Title: Bos taurus PIP4K2A Phosphatidylinositol-5-phosphate 4-kinase type 2 alpha

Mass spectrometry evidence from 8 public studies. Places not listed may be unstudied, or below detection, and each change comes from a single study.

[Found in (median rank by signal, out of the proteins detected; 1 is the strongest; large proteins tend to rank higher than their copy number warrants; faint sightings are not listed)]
peripheral blood lymphocytes; no. 450 of 1900 (1 study)
arcuate nucleus; no. 860 of 4300 (1 study)
milk somatic cells; no. 860 of 1500 (1 study)
cumulus cells; no. 1500 of 2100 (1 study)
MDBK cells; no. 2000 of 3100 (1 study)
MDBK cells (Bos taurus with Caprine alphaherpesvirus 1); no. 2100 of 3100 (1 study)
submandibular gland; no. 2100 of 3100 (1 study)
myoblasts; no. 3000 of 4800 (1 study)

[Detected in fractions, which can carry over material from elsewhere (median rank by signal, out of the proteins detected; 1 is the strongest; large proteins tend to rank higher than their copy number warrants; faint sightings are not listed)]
blood serum, filter-retained particles; no. 260 of 1100 (1 study)